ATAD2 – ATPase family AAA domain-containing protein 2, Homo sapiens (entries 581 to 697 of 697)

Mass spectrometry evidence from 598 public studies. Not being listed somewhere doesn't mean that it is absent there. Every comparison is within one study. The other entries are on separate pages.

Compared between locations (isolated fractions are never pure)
- nucleus vs cytosol, resting cells [Homo sapiens CD4+ T cells]: 6.8-fold higher (n=3)
- foreskin fibroblasts vs HS980 embryonic stem cells [Homo sapiens]: 1.3-fold higher (n=3)
- nuclear vs cytoplasmic fraction, mock-infected [Homo sapiens foreskin fibroblasts]: 28-fold higher (n=3)
- immortalized HCMEC/D3 cells vs primary HBMVEC [Homo sapiens]: 2.7-fold higher (n=3)
- nuclear fraction vs cytoplasmic fraction [Homo sapiens HEK293F cells]: quantified only in nucleus input (n=4)
- HLE cells vs PH5CH hepatocytes [Homo sapiens]: 3-fold lower (n=3)
- HT-29 cells vs iPSCs [Homo sapiens]: 5.1-fold higher (n=3)
- hiPS cells vs HEK293 cells, both carrying inducible KRAB-dCas9 [Homo sapiens]: 4.6-fold lower (n=3)
- MoVes vs small EVs [extracellular vesicles from human MDA-MB-231 breast cancer cells]: 1.6-fold lower (n=3)
- nucleus vs whole cell input [human neural stem cells]: 4.5-fold higher (n=4)
- nucleus vs cytosol [human neural stem cells]: 9.7-fold higher (n=4)
- RKO cells vs iPSCs [Homo sapiens]: 4.1-fold higher (n=3)
- SCC-25 cells vs HSC-6 cells [Homo sapiens]: 4.4-fold lower (n=3)

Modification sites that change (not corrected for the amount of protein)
- K47 acetylation (Q6PL18): MS-275 (3 µM, 24 h) vs untreated [human HAP1 cells]: 1.5-fold higher (n=3)
- K47 acetylation (Q6PL18): HDAC2 knockout with catalytically inactive HDAC2 vs wild type [human HAP1 cells]: 2.1-fold higher (n=3)
- K55 acetylation (Q6PL18): HDAC2 knockout with catalytically inactive HDAC2 vs wild type [human HAP1 cells]: 1.9-fold higher (n=3)
- K609 acetylation (Q6PL18): HDAC2 knockout with catalytically inactive HDAC2 vs wild type [human HAP1 cells]: 1.9-fold higher (n=3)
- K609 acetylation (Q6PL18): HDAC3 knockout with catalytically inactive HDAC3 vs wild type [human HAP1 cells]: 1.5-fold higher (n=3)
- S1139 phosphorylation (Q6PL18): MRTX1257 (24 h) vs DMSO [human NCI-H358 lung cancer cells]: 2.4-fold lower (n=4)
- S1151 phosphorylation (Q6PL18): Salmonella infection for 2 h vs 30 min [human HCT116 cells]: 2.4-fold lower (n=3)
- S1170 phosphorylation (Q6PL18): 10% serum (10 min) vs untreated [human DLD-1 cells]: 34-fold higher (n=4)
- S1190 phosphorylation (Q6PL18): copanlisib (24 h) vs vehicle control (24 h) [human pancreatic ductal adenocarcinoma cells]: 3.4-fold lower (n=3)
- S1190 phosphorylation (Q6PL18): copanlisib plus subasumstat (24 h) vs vehicle control (24 h) [human pancreatic ductal adenocarcinoma cells]: 3.2-fold lower (n=3)
- S1200 phosphorylation (Q6PL18): hypoxia and glucose deprivation vs normoxia and glucose-replete [human 5637 bladder cancer cells]: 2.5-fold lower (n=3)
- S1200 phosphorylation (Q6PL18): LB-100 (4 µM, 12 h) vs untreated [human SW-480 colorectal adenocarcinoma cells]: 2.5-fold lower (n=4)
- S1200 phosphorylation (Q6PL18): hypoxia and glucose deprivation vs normoxia and glucose-replete [human T24 bladder cancer cells]: 2.4-fold lower (n=3)
- S1221 phosphorylation (Q6PL18): 10 µM L41 (72 h) vs untreated [human U251 glioblastoma cells]: 1.6-fold higher (n=4)
- S1233 phosphorylation (Q6PL18): LB-100 (4 µM, 12 h) vs untreated [human SW-480 colorectal adenocarcinoma cells]: 1.6-fold lower (n=4)
- S1235 phosphorylation (Q6PL18): vvDD-IL2 vaccinia virus infection vs mock [human PANC-1 pancreatic carcinoma cells]: 3.4-fold lower (n=4)
- S1243 phosphorylation (Q6PL18): ionizing irradiation vs not irradiated, RICTOR knockdown [human ACHN kidney cancer cells with RICTOR shRNA]: 3.5-fold higher (n=4)
- S1243 phosphorylation (Q6PL18): doxycycline-induced KRAS G12D vs vehicle [human iPSC-derived alveolar epithelial type 2 cells carrying doxycycline-inducible KRAS G12D]: 1.3-fold lower (n=4)
- S1243 phosphorylation (Q6PL18): cisplatin for 24 h vs untreated, V5 control cells [human OVCAR5 ovarian cancer cells]: quantified only in V5 cisplatin 24h (n=4)
- S1243 phosphorylation (Q6PL18): DYRK1B-SFB overexpression (doxycycline, 36 h) vs DYRK1B control line [human RPE1 epithelial cells]: 1.4-fold lower (n=2)
- S1243 phosphorylation (Q6PL18): ionizing irradiation vs untreated, urea lysis [human U2OS osteosarcoma cells]: 2-fold higher (n=3)
- S1243 phosphorylation (Q6PL18): ionizing irradiation vs untreated, RNA-Bee lysis [human U2OS osteosarcoma cells]: 2.8-fold higher (n=3)
- S1255 phosphorylation (Q6PL18): copanlisib (24 h) vs vehicle control (24 h) [human pancreatic ductal adenocarcinoma cells]: 3.9-fold lower (n=3)
- S1255 phosphorylation (Q6PL18): copanlisib plus subasumstat (24 h) vs vehicle control (24 h) [human pancreatic ductal adenocarcinoma cells]: 3.5-fold lower (n=3)
- S1283 phosphorylation (Q6PL18): copanlisib (24 h) vs vehicle control (24 h) [human pancreatic ductal adenocarcinoma cells]: 2.2-fold lower (n=3)
- S1283 phosphorylation (Q6PL18): copanlisib plus subasumstat (24 h) vs vehicle control (24 h) [human pancreatic ductal adenocarcinoma cells]: 2.2-fold lower (n=3)
- S1302 phosphorylation (Q6PL18): HBSS starvation (1 h) vs fed DMEM [human A549 cells]: 2.1-fold lower (n=6)
- S1302 phosphorylation (Q6PL18): 10% serum (10 min) vs untreated [human DLD-1 cells]: 2.3-fold higher (n=4)
- S1302 phosphorylation (Q6PL18): 10% serum (10 min) vs untreated [human HaCaT cells]: 1.9-fold higher (n=4)
- S1302 phosphorylation (Q6PL18): Salmonella infection (30 min) vs uninfected [human HCT116 cells]: 2.7-fold higher (n=3)
- S1302 phosphorylation (Q6PL18): Salmonella infection for 2 h vs 30 min [human HCT116 cells]: 4.7-fold lower (n=3)
- S1302 phosphorylation (Q6PL18): PIM3 overexpression vs control [human liver cancer cells]: 1.7-fold higher (n=3)
- S1302 phosphorylation (Q6PL18): 10% serum (10 min) vs untreated [human MIA PaCa-2 cells]: 3.2-fold higher (n=4)
- S1302 phosphorylation (Q6PL18): z-VAD-FMK added to carfilzomib vs carfilzomib alone [human MM.1S multiple myeloma cells]: 3.3-fold higher (n=3)
- S1302 phosphorylation (Q6PL18): cisplatin for 24 h vs untreated, V5 control cells [human OVCAR5 ovarian cancer cells]: 2.9-fold lower (n=4)
- S1302 phosphorylation (Q6PL18): cisplatin for 24 h vs untreated, V5-CT45 cells [human OVCAR5 ovarian cancer cells]: 3.5-fold lower (n=4)
- S1302 phosphorylation (Q6PL18): copanlisib plus subasumstat (24 h) vs vehicle control (24 h) [human pancreatic ductal adenocarcinoma cells]: 1.8-fold lower (n=3)
- S1302 phosphorylation (Q6PL18): okadaic acid vs untreated [human retinal pigment epithelial cells]: 2.2-fold higher (n=3)
- S1302 phosphorylation (Q6PL18): DYRK1A(WT)-SFB overexpression vs parental [human RPE-1 retinal pigment epithelial cells]: 2.4-fold lower (n=4)
- S1302 phosphorylation (Q6PL18): kinase-dead DYRK1A(K188R)-SFB vs wild-type DYRK1A-SFB overexpression [human RPE-1 retinal pigment epithelial cells]: 2.6-fold higher (n=4)
- S1302 phosphorylation (Q6PL18): additional 10% serum (10 min) vs untreated [human SU-DHL-4 cells]: 2.9-fold higher (n=4)
- S141 phosphorylation (Q6PL18): cisplatin for 24 h vs untreated, V5 control cells [human OVCAR5 ovarian cancer cells]: quantified only in V5 cisplatin 24h (n=4)
- S323 phosphorylation (Q6PL18): hypoxia and glucose deprivation vs normoxia and glucose-replete [human T24 bladder cancer cells]: 2.3-fold lower (n=3)
- S327 phosphorylation (Q6PL18): hypoxia and glucose deprivation vs normoxia and glucose-replete [human 5637 bladder cancer cells]: 1.8-fold lower (n=3)
- S327 phosphorylation (Q6PL18): vincristine vs untreated [human BE(2)-C MYCN-amplified neuroblastoma cells]: 2.1-fold lower (n=3)
- S327 phosphorylation (Q6PL18): 10% serum (10 min) vs untreated [human cardiac myocytes (HCM) in culture]: 2.8-fold lower (n=4)
- S327 phosphorylation (Q6PL18): MRTX1257 (24 h) vs DMSO [human NCI-H358 lung cancer cells]: 2.6-fold lower (n=4)
- S327 phosphorylation (Q6PL18): MRTX1257 (72 h) vs DMSO [human NCI-H358 lung cancer cells]: 1.7-fold higher (n=4)
- S327 phosphorylation (Q6PL18): 500 nM HSND80 (24 h) vs DMSO [human MDA-MB-231 breast cancer cells]: 2.2-fold lower (n=4)
- S327 phosphorylation (Q6PL18): MRTX1257 (24 h) vs DMSO [human MIA PaCa-2 pancreatic cancer cells]: 2-fold lower (n=4)
- S327 phosphorylation (Q6PL18): vvDD-IL2 vaccinia virus infection vs mock [human PANC-1 pancreatic carcinoma cells]: 1.8-fold lower (n=4)
- S327 phosphorylation (Q6PL18): copanlisib (24 h) vs vehicle control (24 h) [human pancreatic ductal adenocarcinoma cells]: 2.5-fold lower (n=3)
- S327 phosphorylation (Q6PL18): copanlisib plus subasumstat (24 h) vs vehicle control (24 h) [human pancreatic ductal adenocarcinoma cells]: 2.2-fold lower (n=3)
- S327 phosphorylation (Q6PL18): okadaic acid vs untreated [human retinal pigment epithelial cells]: 1.5-fold lower (n=3)
- S327 phosphorylation (Q6PL18): DYRK1B-SFB overexpression (doxycycline, 36 h) vs DYRK1B control line [human RPE1 epithelial cells]: 1.3-fold lower (n=2)
- S327 phosphorylation (Q6PL18): DYRK1A(WT)-SFB overexpression vs parental [human RPE-1 retinal pigment epithelial cells]: 4.1-fold lower (n=4)
- S327 phosphorylation (Q6PL18): kinase-dead DYRK1A(K188R)-SFB vs wild-type DYRK1A-SFB overexpression [human RPE-1 retinal pigment epithelial cells]: 3.5-fold higher (n=4)
- S327 phosphorylation (Q6PL18): LB-100 (4 µM, 12 h) vs untreated [human SW-480 colorectal adenocarcinoma cells]: 1.8-fold lower (n=4)
- S327 phosphorylation (Q6PL18): MRTX1257 (24 h) vs DMSO [human SW837 colorectal cancer cells]: 1.5-fold lower (n=4)
- S327 phosphorylation (Q6PL18): 10 µM L41 (72 h) vs untreated [human U251 glioblastoma cells]: 2-fold higher (n=4)
- S336 phosphorylation (Q6PL18): Salmonella infection (30 min) vs uninfected [human HCT116 cells]: 1.6-fold higher (n=3)
- S337 phosphorylation (Q6PL18): 30 min anti-IgM stimulation vs unstimulated, both with DMSO solvent [human BL-2 Burkitt lymphoma cells]: 1.4-fold higher (n=2)
- S337 phosphorylation (Q6PL18): MRTX1257 (24 h) vs DMSO [human NCI-H358 lung cancer cells]: 2.7-fold lower (n=4)
- S337 phosphorylation (Q6PL18): copanlisib (24 h) vs vehicle control (24 h) [human pancreatic ductal adenocarcinoma cells]: 2.9-fold lower (n=3)
- S337 phosphorylation (Q6PL18): copanlisib plus subasumstat (24 h) vs vehicle control (24 h) [human pancreatic ductal adenocarcinoma cells]: 2.8-fold lower (n=3)
- S342 phosphorylation (Q6PL18): hypoxia and glucose deprivation vs normoxia and glucose-replete [human 5637 bladder cancer cells]: 2.9-fold lower (n=3)
- S342 phosphorylation (Q6PL18): 10% serum (10 min) vs untreated [human DLD-1 cells]: 1.5-fold lower (n=4)
- S342 phosphorylation (Q6PL18): MRTX1257 (24 h) vs DMSO [human NCI-H358 lung cancer cells]: 4.1-fold lower (n=4)
- S342 phosphorylation (Q6PL18): MRTX1257 (72 h) vs DMSO [human NCI-H358 lung cancer cells]: 2.3-fold higher (n=4)
- S342 phosphorylation (Q6PL18): activation for 6 h vs unstimulated [human Jurkat T cells]: 3.4-fold higher (n=3)
- S342 phosphorylation (Q6PL18): copanlisib (24 h) vs vehicle control (24 h) [human pancreatic ductal adenocarcinoma cells]: 3.2-fold lower (n=3)
- S342 phosphorylation (Q6PL18): copanlisib plus subasumstat (24 h) vs vehicle control (24 h) [human pancreatic ductal adenocarcinoma cells]: 2.6-fold lower (n=3)
- S342 phosphorylation (Q6PL18): USP7 inhibitor (2 h) vs untreated [human retinal pigment epithelial cells]: 2-fold lower (n=3)
- S342 phosphorylation (Q6PL18): USP7 inhibitor (4 h) vs untreated [human retinal pigment epithelial cells]: 1.6-fold lower (n=2)
- S342 phosphorylation (Q6PL18): LB-100 (4 µM, 12 h) vs untreated [human SW-480 colorectal adenocarcinoma cells]: 2.2-fold lower (n=4)
- S342 phosphorylation (Q6PL18): MRTX1257 (24 h) vs DMSO [human SW837 colorectal cancer cells]: 2-fold lower (n=4)
- S41 phosphorylation (Q6PL18): 30 min anti-IgM stimulation vs unstimulated, both with DMSO solvent [human BL-2 Burkitt lymphoma cells]: 3.5-fold higher (n=2)
- S41 phosphorylation (Q6PL18): MRTX1257 (24 h) vs DMSO [human NCI-H358 lung cancer cells]: 3.5-fold lower (n=4)
- S41 phosphorylation (Q6PL18): USP7 inhibitor (2 h) vs untreated [human retinal pigment epithelial cells]: 1.5-fold lower (n=3)
- S41 phosphorylation (Q6PL18): okadaic acid vs untreated [human retinal pigment epithelial cells]: 1.7-fold lower (n=3)
- S41 phosphorylation (Q6PL18): DYRK1B-SFB overexpression (doxycycline, 36 h) vs DYRK1B control line [human RPE1 epithelial cells]: 1.4-fold lower (n=2)
- S41 phosphorylation (Q6PL18): DYRK1A(WT)-SFB overexpression vs parental [human RPE-1 retinal pigment epithelial cells]: 3.7-fold lower (n=4)
- S41 phosphorylation (Q6PL18): kinase-dead DYRK1A(K188R)-SFB vs wild-type DYRK1A-SFB overexpression [human RPE-1 retinal pigment epithelial cells]: 4.1-fold higher (n=4)
- S41 phosphorylation (Q6PL18): LB-100 (4 µM, 12 h) vs untreated [human SW-480 colorectal adenocarcinoma cells]: 7.2-fold higher (n=4)
- S61 phosphorylation (Q6PL18): vvDD-IL2 vaccinia virus infection vs mock [human PANC-1 pancreatic carcinoma cells]: 1.6-fold lower (n=4)
- S61 phosphorylation (Q6PL18): 4 days vs 0 min of differentiation [human pluripotent stem cells differentiating into cerebral organoids]: 1.5-fold higher (n=4)
- S61 phosphorylation (Q6PL18): 8 days vs 0 min of differentiation [human pluripotent stem cells differentiating into cerebral organoids]: 2-fold higher (n=4)
- S88 phosphorylation (Q6PL18): copanlisib (24 h) vs vehicle control (24 h) [human pancreatic ductal adenocarcinoma cells]: 2.1-fold lower (n=3)
- S88 phosphorylation (Q6PL18): copanlisib plus subasumstat (24 h) vs vehicle control (24 h) [human pancreatic ductal adenocarcinoma cells]: 2.1-fold lower (n=3)
- T1152 phosphorylation (Q6PL18): 30 min anti-IgM stimulation vs unstimulated, both with DMSO solvent [human BL-2 Burkitt lymphoma cells]: 1.5-fold higher (n=2)
- T1152 phosphorylation (Q6PL18): 10% serum (10 min) vs untreated [human DLD-1 cells]: 1.7-fold higher (n=4)
- T1152 phosphorylation (Q6PL18): MRTX1257 (24 h) vs DMSO [human NCI-H358 lung cancer cells]: 2.5-fold lower (n=4)
- T1152 phosphorylation (Q6PL18): MRTX1257 (72 h) vs DMSO [human NCI-H358 lung cancer cells]: 1.7-fold higher (n=4)
- T1152 phosphorylation (Q6PL18): Salmonella infection (30 min) vs uninfected [human HCT116 cells]: 1.6-fold higher (n=3)
- T1152 phosphorylation (Q6PL18): Salmonella infection for 2 h vs 30 min [human HCT116 cells]: 2.2-fold lower (n=3)
- T1152 phosphorylation (Q6PL18): calcium ionophore-derived EVs (30 min) vs PBS [human HMEC-1 microvascular endothelial cells]: 1.7-fold higher (n=3)
- T1152 phosphorylation (Q6PL18): MRTX1257 (24 h) vs DMSO [human MIA PaCa-2 pancreatic cancer cells]: 1.7-fold lower (n=4)
- T1152 phosphorylation (Q6PL18): 10% serum (10 min) vs untreated [human ML-1 cells]: 1.9-fold higher (n=4)
- T1152 phosphorylation (Q6PL18): vvDD-IL2 vaccinia virus infection vs mock [human PANC-1 pancreatic carcinoma cells]: 1.7-fold lower (n=4)
- T1152 phosphorylation (Q6PL18): copanlisib plus subasumstat (24 h) vs vehicle control (24 h) [human pancreatic ductal adenocarcinoma cells]: 2.1-fold lower (n=3)
- T1152 phosphorylation (Q6PL18): SCF (8 min) vs untreated [human skin-derived mast cells cultured from skin]: quantified only in SCF 8 min (n=3)
- T1152 phosphorylation (Q6PL18): SCF (8 min) vs untreated [human skin-derived mast cells cultured from foreskin tissue]: quantified only in SCF 8 min (n=3)
- T1158 phosphorylation (Q6PL18): 10% serum (10 min) vs untreated [human BT-474 cells]: 1.6-fold lower (n=4)
- T1176 phosphorylation (Q6PL18): 10% serum (10 min) vs untreated [human ML-1 cells]: 24-fold higher (n=4)